== Microcystin-LR bead pull-down versus empty beads from rapamycin-treated ULK1/ULK2 double-knockout mouse embryonic fibroblasts ==

Microcystin-LR is a toxin that binds tightly to the catalytic subunits of PPP-family serine/threonine phosphatases (PP1, PP2A, PP4, PP5, PP6), so beads carrying it capture these enzymes together with their regulatory and targeting partners. Mouse embryonic fibroblasts lacking the autophagy-initiating kinases ULK1 and ULK2 and carrying an empty vector were treated for 1 h with rapamycin, an mTOR inhibitor that triggers autophagy. Their lysates were incubated with microcystin-coupled beads or with empty beads as a background control.

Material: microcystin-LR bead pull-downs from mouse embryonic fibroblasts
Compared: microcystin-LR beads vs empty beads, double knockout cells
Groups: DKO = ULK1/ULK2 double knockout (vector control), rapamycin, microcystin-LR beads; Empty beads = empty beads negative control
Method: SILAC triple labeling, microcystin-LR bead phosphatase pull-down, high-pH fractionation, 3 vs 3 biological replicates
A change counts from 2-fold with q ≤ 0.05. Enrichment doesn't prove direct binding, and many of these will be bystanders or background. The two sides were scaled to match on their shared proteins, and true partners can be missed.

Of 4508 proteins tested, 124 were enriched.

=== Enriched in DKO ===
Ppp1r10	16-fold, 3/3 agree, q=0.003
Sarnp	14-fold, 3/3 agree, q=0.003
Ppp1r9a	14-fold, 3/3 agree, q=0.007
Ppp1r8	14-fold, 3/3 agree, q=0.006
Ppp1cb	12-fold, 3/3 agree, q=0.004
Tp53bp2	12-fold, 3/3 agree, q=0.003
Ppp1ca	12-fold, 3/3 agree, q=0.003
Ppp1cc	11-fold, 3/3 agree, q=0.006
Ppp5c	11-fold, 3/3 agree, q=0.003
Ppp1r18	10-fold, 3/3 agree, q=0.003
Wdr82	10-fold, 3/3 agree, q=0.003
Ppp1r9b	9.9-fold, 3/3 agree, q=0.003
Csrnp2	8.6-fold, 3/3 agree, q=0.004
Ppp2ca	8.4-fold, 3/3 agree, q=0.006
Ppp2r1a	8.2-fold, 3/3 agree, q=0.004
Ppp6c	8.2-fold, 3/3 agree, q=0.003
Hsp90aa1	7.9-fold, 3/3 agree, q=0.003
Ppp2cb	7.7-fold, 3/3 agree, q=0.003
Nudt16	7.4-fold, 3/3 agree, q=0.003
Ppp2r5e	7.3-fold, 3/3 agree, q=0.003
Ccdc85c	7.2-fold, 3/3 agree, q=0.003
Ppp1r12b	7.1-fold, 3/3 agree, q=0.02
Ppp1r12a	7-fold, 3/3 agree, q=0.007
Rassf8	6.8-fold, 3/3 agree, q=0.05
Ppp2r5d	6.6-fold, 3/3 agree, q=0.003
Ppp2r5c	6.2-fold, 3/3 agree, q=0.003
Ppp4c	6.2-fold, 3/3 agree, q=0.004
Rassf7	5.9-fold, 3/3 agree, q=0.006
Ppp1r12c	5.9-fold, 3/3 agree, q=0.008
Ppp6r3	5.8-fold, 3/3 agree, q=0.008
Prkab1	5.8-fold, 3/3 agree, q=0.05
Ppp4r2	5.7-fold, 3/3 agree, q=0.007
Ylpm1	5.4-fold, 3/3 agree, q=0.003
Ppp1r13b	5.1-fold, 3/3 agree, q=0.008
Lmtk2	5.1-fold, 3/3 agree, q=0.01
Ppp2r2a	5.1-fold, 3/3 agree, q=0.01
Ccdc85b	5-fold, 3/3 agree, q=0.01
Mon1b/Mon1a	4.9-fold, 3/3 agree, q=0.02
Rrp1b	4.8-fold, 3/3 agree, q=0.02
Mtch1	4.7-fold, 3/3 agree, q=0.007
Sertad4	4.7-fold, 3/3 agree, q=0.006
Ppp2r2d	4.6-fold, 3/3 agree, q=0.02
Isoc1	4.6-fold, 3/3 agree, q=0.003
Plcl2	4.6-fold, 2/2 agree, q=0.05
Hsp90ab1	4.5-fold, 3/3 agree, q=0.003
Uncharacterized protein C1orf21 homolog (Q8K207)	4.5-fold, 3/3 agree, q=0.008
Ankrd28	4.4-fold, 3/3 agree, q=0.01
Gsk3a	4.3-fold, 3/3 agree, q=0.02
Tox4	4.2-fold, 3/3 agree, q=0.006
Ppp1r16a	4.1-fold, 3/3 agree, q=0.03
Rif1	3.8-fold, 3/3 agree, q=0.003
Ppp4r3a	3.7-fold, 3/3 agree, q=0.005
Nuak1	3.7-fold, 3/3 agree, q=0.01
Ppp6r1	3.7-fold, 3/3 agree, q=0.03
Rpsa	3.5-fold, 3/3 agree, q=0.003
Pusl1	3.5-fold, 3/3 agree, q=0.02
Tprn	3.4-fold, 3/3 agree, q=0.008
Uqcc2	3.4-fold, 3/3 agree, q=0.02
Ppp1r37	3.3-fold, 3/3 agree, q=0.02
Usp18	3.2-fold, 2/2 agree, q=0.03
Oas1a	3.2-fold, 3/3 agree, q=0.05
Ppp2r5b	3.2-fold, 3/3 agree, q=0.008
Ppp6r2	3.2-fold, 3/3 agree, q=0.01
Paf1	3.1-fold, 3/3 agree, q=0.008
Sec22a	3.1-fold, 3/3 agree, q=0.03
Tmem33	3.1-fold, 3/3 agree, q=0.004
Ppp4r3b	3.1-fold, 3/3 agree, q=0.03
Col4a2	3.1-fold, 3/3 agree, q=0.02
Cmpk2	3.1-fold, 2/2 agree, q=0.05
Rack1	3-fold, 3/3 agree, q=0.004
Ppp3r1	2.9-fold, 3/3 agree, q=0.006
Ppp2r5a	2.9-fold, 3/3 agree, q=0.01
Gne	2.9-fold, 3/3 agree, q=0.03
Pex11b	2.9-fold, 3/3 agree, q=0.04
Col4a1	2.9-fold, 3/3 agree, q=0.006
Tcaf1	2.8-fold, 3/3 agree, q=0.02
Ppp3cc	2.8-fold, 2/2 agree, q=0.04
Knl1	2.8-fold, 3/3 agree, q=0.01
Soat1	2.8-fold, 3/3 agree, q=0.02
Sec61g	2.8-fold, 3/3 agree, q=0.007
Rabl3	2.7-fold, 3/3 agree, q=0.02
Ppp3cb	2.7-fold, 3/3 agree, q=0.004
Ppp4r1	2.7-fold, 3/3 agree, q=0.02
Irgm1	2.7-fold, 3/3 agree, q=0.02
Gvin1	2.6-fold, 3/3 agree, q=0.02
Tmem214	2.6-fold, 3/3 agree, q=0.008
Leo1	2.6-fold, 3/3 agree, q=0.02
Slc25a13	2.6-fold, 3/3 agree, q=0.02
Brf1	2.5-fold, 2/2 agree, q=0.05
Prr14l	2.5-fold, 3/3 agree, q=0.03
Mpc1	2.5-fold, 3/3 agree, q=0.02
Strn	2.4-fold, 3/3 agree, q=0.02
Cox18	2.4-fold, 3/3 agree, q=0.02
Col8a1	2.4-fold, 3/3 agree, q=0.01
Apool	2.4-fold, 3/3 agree, q=0.04
Rps21	2.4-fold, 3/3 agree, q=0.008
Slc25a5	2.4-fold, 3/3 agree, q=0.005
Hoxd13	2.3-fold, 2/2 agree, q=0.04
Ctr9	2.3-fold, 3/3 agree, q=0.007
Ncoa5	2.3-fold, 3/3 agree, q=0.02
Dgcr8	2.3-fold, 3/3 agree, q=0.02
Abcd3	2.3-fold, 3/3 agree, q=0.01
Dcakd	2.3-fold, 3/3 agree, q=0.02
Rae1	2.2-fold, 3/3 agree, q=0.01
Cnn1	2.2-fold, 3/3 agree, q=0.008
Cdipt	2.2-fold, 3/3 agree, q=0.04
Fads2	2.2-fold, 3/3 agree, q=0.04
Parn	2.2-fold, 3/3 agree, q=0.03
Slc25a4	2.2-fold, 3/3 agree, q=0.008
Zc3h4	2.2-fold, 3/3 agree, q=0.05
Alg2	2.2-fold, 3/3 agree, q=0.01
Far1	2.1-fold, 3/3 agree, q=0.02
Gpat4	2.1-fold, 3/3 agree, q=0.02
Cda	2.1-fold, 3/3 agree, q=0.05
Fhl1	2.1-fold, 3/3 agree, q=0.006
Chordc1	2.1-fold, 3/3 agree, q=0.008
Aurka	2.1-fold, 3/3 agree, q=0.05
Uri1	2.1-fold, 3/3 agree, q=0.02
Vcpip1	2.1-fold, 3/3 agree, q=0.02
Dhcr7	2.1-fold, 3/3 agree, q=0.02
Col12a1	2-fold, 3/3 agree, q=0.01
Nxn	2-fold, 3/3 agree, q=0.02
Slc25a51	2-fold, 3/3 agree, q=0.02
Eri3	2-fold, 3/3 agree, q=0.008

The most enriched proteins are the three PP1 catalytic isoforms and many PP1 regulatory subunits, including PNUTS (Ppp1r10), NIPP1 (Ppp1r8), neurabins and the myosin phosphatase targeting subunits, alongside catalytic and regulatory subunits of PP2A, PP4, PP5 and PP6. WDR82 and ASPP2 (Tp53bp2) are known partners of PP1 complexes and were probably captured through them. Enrichment reflects binding to the beads rather than phosphatase activity or cellular abundance.